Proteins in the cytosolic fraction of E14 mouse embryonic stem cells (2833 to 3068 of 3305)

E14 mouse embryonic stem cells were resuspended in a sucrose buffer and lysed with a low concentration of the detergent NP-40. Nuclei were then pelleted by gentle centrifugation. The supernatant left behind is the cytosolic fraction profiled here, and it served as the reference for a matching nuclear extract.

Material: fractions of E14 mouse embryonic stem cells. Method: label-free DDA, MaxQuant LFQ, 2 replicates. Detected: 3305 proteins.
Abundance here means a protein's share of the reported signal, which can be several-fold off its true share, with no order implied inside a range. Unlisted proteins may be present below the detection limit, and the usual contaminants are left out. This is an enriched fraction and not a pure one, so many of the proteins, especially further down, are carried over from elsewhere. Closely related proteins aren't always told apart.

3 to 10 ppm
Gene	Description	Usual location
Actr8	Actin-related protein 8	nucleus and chromosome
Acyp1	Acylphosphatase-1	
Adnp	Activity-dependent neuroprotector homeobox protein	nucleus and chromosome
Ado	2-aminoethanethiol dioxygenase	
Ahctf1	Protein ELYS	chromosome and centromere
Aip	AH receptor-interacting protein	cytoplasm
Akap8l	A-kinase anchor protein 8-like	nucleus and pml body
Aldh5a1	Succinate-semialdehyde dehydrogenase, mitochondrial	mitochondrion
Amacr	Alpha-methylacyl-CoA racemase	peroxisome and mitochondrion
Amdhd2	N-acetylglucosamine-6-phosphate deacetylase	
Ankrd46	Ankyrin repeat domain-containing protein 46	membrane
Ap3s1	AP-3 complex subunit sigma-1	Golgi and cytoplasmic vesicle membrane
Apoo	MICOS complex subunit Mic26	mitochondrion and endoplasmic reticulum
Armc1	Armadillo repeat-containing protein 1	cytoplasm and mitochondrion
Armc8	Armadillo repeat-containing protein 8	nucleus and cytoplasm
Armt1	Damage-control phosphatase ARMT1	
Ascc3	Activating signal cointegrator 1 complex subunit 3	nucleus and cytoplasm
Asph	Aspartyl/asparaginyl beta-hydroxylase	endoplasmic reticulum and sarcoplasmic reticulum membrane
Atf7ip	Activating transcription factor 7-interacting protein 1	nucleus
Atp6ap2	Renin receptor	endoplasmic reticulum and lysosome
Babam2	BRISC and BRCA1-A complex member 2	cytoplasm and nucleus
Bcas3	BCAS3 microtubule associated cell migration factor	nucleus and cytoplasm
Bcl6	B-cell lymphoma 6 protein homolog	nucleus
Bdh1	D-beta-hydroxybutyrate dehydrogenase, mitochondrial	mitochondrion
Bpnt2	Golgi-resident adenosine 3',5'-bisphosphate 3'-phosphatase	Golgi
Brk1	Protein BRICK1	cytoplasm and cytoskeleton
Bst2	Bone marrow stromal antigen 2	Golgi and cell membrane
Cast	Calpastatin	
Ccnt2	Cyclin-T2	cytoplasm and perinuclear region
Cdc34	Ubiquitin-conjugating enzyme E2 R1	cytoplasm and nucleus
Cdc40	Pre-mRNA-processing factor 17	nucleus
Cep43/Tagap1	Centrosomal protein 43	cytoplasm and cytoskeleton
Cert1	Ceramide transfer protein	cytoplasm and Golgi
Cfap36	Cilia- and flagella-associated protein 36	nucleus and cytoplasm
Chmp6	Charged multivesicular body protein 6	endomembrane system and endosome membrane
Clgn	Calmegin	endoplasmic reticulum
Clp1	Polyribonucleotide 5'-hydroxyl-kinase Clp1	nucleus
Cog1	Conserved oligomeric Golgi complex subunit 1	Golgi
Cog8	Conserved oligomeric Golgi complex subunit 8	Golgi
Commd6	COMM domain-containing protein 6	nucleus and cytoplasm
Coprs	Coordinator of PRMT5 and differentiation stimulator	nucleus
Crbn	Protein cereblon	cytoplasm and nucleus
Crot	Peroxisomal carnitine O-octanoyltransferase	peroxisome
Cyfip2	Cytoplasmic FMR1-interacting protein 2	cytoplasm and nucleus
Cyria	CYFIP-related Rac1 interactor A	membrane
Daxx	Death domain-associated protein 6	cytoplasm and nucleus
Dcaf8	DDB1- and CUL4-associated factor 8	nucleus and cytoplasm
Ddx50	ATP-dependent RNA helicase DDX50	nucleus and nucleolus
Dgcr8	Microprocessor complex subunit DGCR8	nucleus and nucleolus
Dhx40	Probable ATP-dependent RNA helicase DHX40	
Dido1	Death-inducer obliterator 1	cytoplasm and nucleus
Dmrt1	Doublesex- and mab-3-related transcription factor 1	nucleus
Dock11	Dedicator of cytokinesis protein 11	
Dus2	tRNA-dihydrouridine(20) synthase [NAD(P)+]-like	cytoplasm and endoplasmic reticulum
Dusp12	Dual specificity protein phosphatase 12	nucleus and cytoplasm
Dusp3	Dual specificity protein phosphatase 3	nucleus and cytoplasm
Elp4	Elongator complex protein 4	cytoplasm and nucleus
Elp5	Elongator complex protein 5	nucleus and cytoplasm
Ep300	Histone acetyltransferase p300	cytoplasm and nucleus
Ephx1	Epoxide hydrolase 1	microsome membrane and endoplasmic reticulum
Eps8l2	Epidermal growth factor receptor kinase substrate 8-like protein 2	cytoplasm and cell projection
Erap1	Endoplasmic reticulum aminopeptidase 1	endoplasmic reticulum
Esrrb	Steroid hormone receptor ERR2	nucleus and cytoplasm
Fah	Fumarylacetoacetase	
Fam91a1	Protein FAM91A1	Golgi and cytoplasmic vesicle
Fbxo30	F-box only protein 30	
Fech	Ferrochelatase, mitochondrial	mitochondrion
Fhl3	Four and a half LIM domains protein 3	nucleus and cytoplasm
Fignl1	Fidgetin-like protein 1	nucleus and cytoplasm
Fth1	Ferritin heavy chain	cytoplasm and cytoplasmic vesicle
Gltp	Glycolipid transfer protein	cytoplasm
Glyr1	Cytokine-like nuclear factor N-PAC	nucleus and chromosome
Gns	N-acetylglucosamine-6-sulfatase	lysosome
Golga2	Golgin subfamily A member 2	Golgi and endoplasmic reticulum
Grk2	Beta-adrenergic receptor kinase 1	cytoplasm and cell membrane
Grn	Progranulin	secreted and lysosome
Grpel2	GrpE protein homolog 2, mitochondrial	mitochondrion
Gstz1	Maleylacetoacetate isomerase	cytoplasm
Gtf2a2	Transcription initiation factor IIA subunit 2	nucleus
Gtf2h2	General transcription factor IIH subunit 2	nucleus
Gtf3c4	General transcription factor 3C polypeptide 4	nucleus
Hars2	Histidine--tRNA ligase, mitochondrial	mitochondrion
Haus1	HAUS augmin-like complex subunit 1	cytoplasm and cytoskeleton
Haus3	HAUS augmin-like complex subunit 3	cytoplasm and cytoskeleton
Haus5	HAUS augmin-like complex subunit 5	cytoplasm and cytoskeleton
Hdac3	Histone deacetylase 3	nucleus and chromosome
Hectd1	E3 ubiquitin-protein ligase HECTD1	
Hspa13	Heat shock 70 kDa protein 13	microsome and endoplasmic reticulum
Ilk	Scaffold protein ILK	cell junction and focal adhesion
Itga5	Integrin alpha-5	cell membrane and cell junction
Kdsr	3-ketodihydrosphingosine reductase	endoplasmic reticulum
Kif5c	Kinesin heavy chain isoform 5C	cytoplasm and cytoskeleton
Klc2	Kinesin light chain 2	cytoplasm and cytoskeleton
Lama1	Laminin subunit alpha-1	secreted and extracellular space
Lamtor2	Ragulator complex protein LAMTOR2	late endosome membrane and lysosome
Lancl2	LanC-like protein 2	nucleus and cytoplasm
Larp4b	La-related protein 4B	cytoplasm and cytosol
Lias	Lipoyl synthase, mitochondrial	mitochondrion
Lrrfip1	Leucine-rich repeat flightless-interacting protein 1	nucleus and cytoplasm
Lztfl1	Leucine zipper transcription factor-like protein 1	cytoplasm
Mapk14	Mitogen-activated protein kinase 14	cytoplasm and nucleus
Mcat	Malonyl-CoA-acyl carrier protein transacylase, mitochondrial	mitochondrion
Med8	Mediator of RNA polymerase II transcription subunit 8	nucleus
Mfn1	Mitofusin-1	mitochondrion
Mfsd10	Major facilitator superfamily domain-containing protein 10	nucleus and cell membrane
Mogs	Mannosyl-oligosaccharide glucosidase	endoplasmic reticulum
Mon2	Protein MON2 homolog	early endosome membrane
Mpp7	MAGUK p55 subfamily member 7	membrane and lateral cell membrane
Mrpl14	Large ribosomal subunit protein uL14m	mitochondrion
Mrpl16	Large ribosomal subunit protein uL16m	mitochondrion
Mrpl20	Large ribosomal subunit protein bL20m	mitochondrion
Mrpl47	Large ribosomal subunit protein uL29m	mitochondrion
Mrpl53	Large ribosomal subunit protein mL53	mitochondrion
Mrpl55	Large ribosomal subunit protein mL55	mitochondrion
Mrpl9	Large ribosomal subunit protein bL9m	mitochondrion
Mrps25	Small ribosomal subunit protein mS25	mitochondrion
Mrps6	Small ribosomal subunit protein bS6m	mitochondrion
Mtres1	Mitochondrial transcription rescue factor 1	mitochondrion
Naa30	N-alpha-acetyltransferase 30	cytoplasm and nucleus
Naprt	Nicotinate phosphoribosyltransferase	cytoplasm and cytosol
Ndufa9	NADH dehydrogenase [ubiquinone] 1 alpha subcomplex subunit 9, mitochondrial	mitochondrion
Ndufb7	NADH dehydrogenase [ubiquinone] 1 beta subcomplex subunit 7	mitochondrion
Ndufb8	NADH dehydrogenase [ubiquinone] 1 beta subcomplex subunit 8, mitochondrial	mitochondrion
Necap2	Adaptin ear-binding coat-associated protein 2	cytoplasmic vesicle and clathrin-coated vesicle membrane
Niban1	Protein Niban 1	cytoplasm and membrane
Nol10	Nucleolar protein 10	nucleus and nucleolus
Nqo1	NAD(P)H dehydrogenase [quinone] 1	cytoplasm and cytosol
Ntpcr	Cancer-related nucleoside-triphosphatase homolog	
Numb	Protein numb homolog	cell membrane and endosome membrane
Nup35	Nucleoporin NUP35	nucleus and nuclear pore complex
Oas1a	2'-5'-oligoadenylate synthase 1A	cytoplasm and mitochondrion
Osbpl1a	Oxysterol-binding protein-related protein 1	late endosome
P4ha2	Prolyl 4-hydroxylase subunit alpha-2	endoplasmic reticulum
Pagr1a	PAXIP1-associated glutamate-rich protein 1A	nucleus
Pak1	Serine/threonine-protein kinase PAK 1	cytoplasm and cell junction
Palld	Palladin	cytoplasm and cytoskeleton
Parp2	Poly [ADP-ribose] polymerase 2	nucleus and chromosome
Parva	Alpha-parvin	cell junction and focal adhesion
Pccb	Propionyl-CoA carboxylase beta chain, mitochondrial	mitochondrion
Pcnt	Pericentrin	cytoplasm and cytoskeleton
Pcyox1	Prenylcysteine oxidase 1	lysosome
Pdcl	Phosducin-like protein	cell projection and cilium
Pgpep1	Pyroglutamyl-peptidase 1	cytoplasm
Pgs1	CDP-diacylglycerol--glycerol-3-phosphate 3-phosphatidyltransferase, mitochondrial	mitochondrion
Pi4ka	Phosphatidylinositol 4-kinase alpha	cytoplasm and cell membrane
Pik3c3	Phosphatidylinositol 3-kinase catalytic subunit type 3	midbody and late endosome
Plbd2	Putative phospholipase B-like 2	lysosome
Pmm2	Phosphomannomutase 2	cytoplasm
Pole2	DNA polymerase epsilon subunit 2	nucleus
Pole4	DNA polymerase epsilon subunit 4	nucleus
Polr3b	DNA-directed RNA polymerase III subunit RPC2	nucleus and cytoplasm
Polr3g	DNA-directed RNA polymerase III subunit RPC7	nucleus and cytoplasm
Ppp2r2d	Serine/threonine-protein phosphatase 2A 55 kDa regulatory subunit B delta isoform	cytoplasm
Ppp2r5a	Serine/threonine-protein phosphatase 2A 56 kDa regulatory subunit alpha isoform	cytoplasm and nucleus
Ppp2r5e	Serine/threonine-protein phosphatase 2A 56 kDa regulatory subunit epsilon isoform	cytoplasm
Ppt1	Palmitoyl-protein thioesterase 1	lysosome and secreted
Praf2	PRA1 family protein 2	endosome membrane
Prcp	Lysosomal Pro-X carboxypeptidase	lysosome
Preb	Guanine nucleotide-exchange factor SEC12	endoplasmic reticulum and nucleus
Prkrip1	PRKR-interacting protein 1	nucleus and nucleolus
Prp4k	Serine/threonine-protein kinase PRP4 homolog	nucleus and chromosome
Psmc3ip	Homologous-pairing protein 2 homolog	nucleus
Pxn	Paxillin	cytoplasm and cytoskeleton
Q5EBG8	Uncharacterized protein C1orf50 homolog	
Q6PIU9	Uncharacterized protein FLJ45252 homolog	
Rab3gap2	Rab3 GTPase-activating protein non-catalytic subunit	cytoplasm and endoplasmic reticulum
Ramac	RNA guanine-N7 methyltransferase activating subunit	nucleus
Ranbp10	Ran-binding protein 10	cytoplasm and nucleus
Rcor1	REST corepressor 1	nucleus
Reep4	Receptor expression-enhancing protein 4	endoplasmic reticulum
Retreg3	Reticulophagy regulator 3	endoplasmic reticulum
Rfk	Riboflavin kinase	cytoplasm
Rnf31	E3 ubiquitin-protein ligase RNF31	cytoplasm
Rps6ka3	Ribosomal protein S6 kinase alpha-3	nucleus and cytoplasm
Rragc/Rragd	Ras-related GTP-binding protein C	cytoplasm and nucleus
Rtf2	Replication termination factor 2	chromosome
Sap30	Histone deacetylase complex subunit SAP30	nucleus
Scyl2	SCY1-like protein 2	cytoplasmic vesicle and clathrin-coated vesicle
Sfswap	Splicing factor, suppressor of white-apricot homolog	nucleus
Slc30a7	Zinc transporter 7	Golgi and cytoplasmic vesicle
Slc44a1	Choline transporter-like protein 1	cell membrane and mitochondrion
Slc4a7	Sodium bicarbonate cotransporter 3	basolateral cell membrane and apical cell membrane
Slc7a1	High affinity cationic amino acid transporter 1	cell membrane
Slc7a3	Cationic amino acid transporter 3	cell membrane
Smpd4	Sphingomyelin phosphodiesterase 4	endoplasmic reticulum and Golgi
Smtnl2	Smoothelin-like protein 2	
Snx4	Sorting nexin-4	early endosome and early endosome membrane
Soat1	Sterol O-acyltransferase 1	endoplasmic reticulum
Son	Protein SON	nucleus
Spcs3	Signal peptidase complex subunit 3	endoplasmic reticulum
Spdl1	Protein Spindly	cytoplasm and cytoskeleton
Spns1	Protein spinster homolog 1	lysosome
Sri	Sorcin	cytoplasm and sarcoplasmic reticulum membrane
Stam	Signal transducing adapter molecule 1	cytoplasm and early endosome membrane
Strn4	Striatin-4	cytoplasm and membrane
Stx7	Syntaxin-7	early endosome membrane
Stx8	Syntaxin-8	membrane
Tbl1xr1	F-box-like/WD repeat-containing protein TBL1XR1	nucleus
Tcl1a	T-cell leukemia/lymphoma protein 1A	cytoplasm and nucleus
Tes	Testin	cytoplasm and cell junction
Tex2	Testis-expressed protein 2	endoplasmic reticulum and nucleus
Tfb1m	Dimethyladenosine transferase 1, mitochondrial	mitochondrion
Tgs1	Trimethylguanosine synthase	cytoplasm and nucleus
Thg1l	Probable tRNA(His) guanylyltransferase	cytoplasm and mitochondrion
Tmed5	Transmembrane emp24 domain-containing protein 5	endoplasmic reticulum and Golgi
Tmx3	Protein disulfide-isomerase TMX3	endoplasmic reticulum
Tnks1bp1	182 kDa tankyrase-1-binding protein	nucleus and cytoplasm
Tpmt	Thiopurine S-methyltransferase	cytoplasm
Trim27	Zinc finger protein RFP	nucleus and cytoplasm
Trmt44	Probable tRNA (uracil-O(2)-)-methyltransferase	cytoplasm
Txndc9	Thioredoxin domain-containing protein 9	cytoplasm and nucleus
Txnip	Thioredoxin-interacting protein	cytoplasm
Ublcp1	Ubiquitin-like domain-containing CTD phosphatase 1	nucleus
Ugp2	UTP--glucose-1-phosphate uridylyltransferase	cytoplasm
Upf2	Regulator of nonsense transcripts 2	cytoplasm and perinuclear region
Usp19	Ubiquitin carboxyl-terminal hydrolase 19	endoplasmic reticulum
Usp34	Ubiquitin carboxyl-terminal hydrolase 34	
Utp25	U3 small nucleolar RNA-associated protein 25 homolog	nucleus and nucleolus
Utp3	Something about silencing protein 10	nucleus and nucleolus
Utp4	U3 small nucleolar RNA-associated protein 4 homolog	nucleus and nucleolus
Vkorc1l1	Vitamin K epoxide reductase complex subunit 1-like protein 1	endoplasmic reticulum
Wipi2	WD repeat domain phosphoinositide-interacting protein 2	preautophagosomal structure membrane
Wrnip1	ATPase WRNIP1	nucleus and cytoplasm
Wwp2	NEDD4-like E3 ubiquitin-protein ligase WWP2	nucleus
Xpnpep3	Xaa-Pro aminopeptidase 3	mitochondrion and cytoplasm
Xpo6	Exportin-6	nucleus and cytoplasm
Yes1	Tyrosine-protein kinase Yes	cell membrane and cytoplasm
Ythdc1	YTH domain-containing protein 1	nucleus
Zbtb8os	Protein archease	
Zcchc3	Zinc finger CCHC domain-containing protein 3	cytoplasm
Zdbf2	DBF4-type zinc finger-containing protein 2 homolog	
Zfand6	AN1-type zinc finger protein 6	cytoplasm
Zmat2	Zinc finger matrin-type protein 2	nucleus
Znf24	Zinc finger protein 24	nucleus
Znf330	Zinc finger protein 330	nucleus and nucleolus
Znf568	Zinc finger protein 568	nucleus